# Kinesin-like protein KIFC3 (Kifc3) in Mus musculus

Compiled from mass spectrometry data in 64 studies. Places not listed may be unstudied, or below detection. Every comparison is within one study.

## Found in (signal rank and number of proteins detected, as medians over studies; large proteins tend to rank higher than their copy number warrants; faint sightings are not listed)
• saliva [no. 720 of 2700 (1 study)]
• J774A.1 cells (Mus musculus with Mycobacterium smegmatis) [no. 290 of 430 (1 study)]
• calvarial osteoblasts [no. 1500 of 4800 (1 study)]
• podocytes [no. 2000 of 7400 (1 study)]
• LM3 cells [no. 1900 of 5800 (1 study)]
• MII oocytes [no. 1200 of 2300 (1 study)]
• C2C12 cells [no. 2500 of 7200 (1 study)]
• round spermatids [no. 2500 of 6100 (2 studies, 820 to 4100)]
• right ventricle [no. 2400 of 4800 (2 studies, 1600 to 3100)]
• astrocytes [no. 3600 of 6800 (2 studies, 3300 to 4000)]
• kidney medullary cells [no. 2800 of 4200 (1 study)]
• muscle stem cells [no. 3700 of 6900 (1 study)]
• lung [no. 4000 of 7700 (2 studies, 3800 to 4100)]
• heart [no. 3100 of 4600 (2 studies, 3100 to 3200)]
• glomeruli [no. 4600 of 9700 (1 study)]
• pancreatic islets [no. 4400 of 8500 (2 studies, 4000 to 4700)]
• embryonic fibroblasts [no. 4100 of 6900 (5 studies, 1000 to 5100)]
• ML-1 cells [no. 4100 of 7100 (1 study)]
• B16-F10 cells [no. 4200 of 7400 (1 study)]
• kidney tubules [no. 3700 of 5600 (1 study)]
• spinal cord neural stem cells [no. 3700 of 5400 (1 study)]
• MIN6 cells [no. 4800 of 8300 (1 study)]
• testis [no. 4400 of 7200 (2 studies, 3200 to 5700)]
• hippocampal neurons [no. 4700 of 8000 (1 study)]
• fibroblasts [no. 4800 of 7900 (1 study)]
• cortical neurons [no. 5000 of 8600 (1 study)]
• glomerulus [no. 4700 of 7400 (2 studies, 4200 to 5200)]
• liver [no. 5100 of 8500 (2 studies, 4200 to 6000)]
• kidney [no. 5400 of 9200 (2 studies, 5300 to 5500)]
• microglia [no. 4700 of 7000 (1 study)]
• CD8+ T cells [no. 5000 of 7700 (1 study)]
• IMG microglial cells [no. 4900 of 7300 (1 study)]
• spermatogonia [no. 5000 of 7300 (1 study)]
• striatum [no. 5500 of 8800 (1 study)]
• brain [no. 6100 of 9700 (2 studies, 5900 to 6200)]
• kidney glomerulus [no. 6000 of 8800 (1 study)]

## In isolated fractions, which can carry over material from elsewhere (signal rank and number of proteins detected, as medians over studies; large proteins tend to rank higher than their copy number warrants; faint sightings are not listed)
• C2C12 cells, nucleus [no. 1000 of 5800 (1 study)]

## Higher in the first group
• mouse oocytes and preimplantation embryos | 8-cell embryo vs 4-cell embryo | 2.2-fold (n=3)
• interscapular brown adipose tissue of mice | high-fat diet vs normal chow diet | 1.7-fold (n=4)
• ultrapure mitochondria isolated from hearts of 17-week-old mice | Ssbp1 knockout vs control | 1.8-fold (n=5)
• NP-40 soluble fraction of left ventricles of 14-17 week old mice | Rbm20 R636Q knock-in vs wild type | 1.4-fold (n=6)
• cultured mouse keratinocytes co-cultured with dermal fibroblasts | Foxn1 overexpression vs GFP control, both in hypoxia | 1.7-fold
• allograft tumors of mouse melanoma cells grown in C57BL/6 mice | Ndufs4 knockout vs non-targeting control | 1.9-fold (n=4)

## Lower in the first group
• brain of C57BL/6J mice | 4 weeks vs 1 week of age | 2.6-fold (n=9)
• EpCAM+ colonic epithelial cells sorted from distal colon of C57BL/6 mice | wild-type C. rodentium-attached cells (6 dpi) vs uninfected | 1.5-fold (n=3)
• EpCAM+ colonic epithelial cells sorted from distal colon of C57BL/6 mice | CRM12 C. rodentium-attached cells (6 dpi) vs uninfected | 1.4-fold (n=3)
• mouse embryonic fibroblasts and early iPSC colonies during reprogramming with Yamanaka factors | day 3 vs day 0 of reprogramming, wild-type | 1.5-fold (n=3)
• organic phase (non-RNA-bound) protein fraction (OOPS) of mouse iKras pancreatic ductal adenocarcinoma cells | Kras G12D induction (doxycycline 24 h) vs uninduced | 2.2-fold (n=8)
• immortalized adult-derived mouse microglial (IMG) cells | LPS (24 h) vs untreated, in wild type cells | 1.9-fold (n=3)
• immortalized adult-derived mouse microglial (IMG) cells | LPS (24 h) vs untreated, in Kdm5b knockout cells | 2.1-fold (n=3)
• kidney of adult male C57BL/6 mice | sepsis-associated acute kidney injury vs sepsis without kidney injury, both 24 h after LPS | 2.1-fold (n=6)
• mouse macrophages in culture | Neisseria OMVs (50 µg/mL, 24 h) vs PBS | 2.8-fold (n=3)
• mouse embryonic fibroblast (MEF) cells | osmotic stress (sucrose 450 mosm/L, 24 h) vs control medium, both mock transfected | 2.7-fold (n=5)
• mouse embryonic fibroblast (MEF) cells | osmotic stress (sucrose 450 mosm/L, 24 h) vs control medium, both Bpgm knockdown | 2.3-fold (n=5)
• back skin of adult mice | cligosiban vs vehicle gel, both with imiquimod | 1.5-fold (n=6)
• back skin of adult mice | anti-IL-17RA antibody vs vehicle gel, both with imiquimod | 1.5-fold (n=6)
• testis of six-week-old male C57 mice | NHWD870 (4 mg/kg, 3 weeks) vs untreated | 1.6-fold (n=3)

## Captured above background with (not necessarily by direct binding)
• biotinylated proteins captured from hippocampal CA1 of mice | PSD95-TurboID in stratum oriens vs control TurboID | 2.3-fold (n=4)
• streptavidin pull-downs of TurboID-biotinylated proteins from mouse N2a neuroblastoma cells stably expressing TurboID, labelled with 50 µM biotin for 30 min | BIN1 isoform 1-TurboID vs cytosolic TurboID proximity labeling | 2.7-fold (n=3)

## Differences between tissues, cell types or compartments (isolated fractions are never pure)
• Mus musculus | kidney vs brain | 1.4-fold higher (n=2)

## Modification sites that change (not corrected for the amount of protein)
• S815 phosphorylation (O35231): cortex of 4-6 week-old mice | TrkC D240A;D242A knock-in vs wild type | 1.4-fold lower (n=4)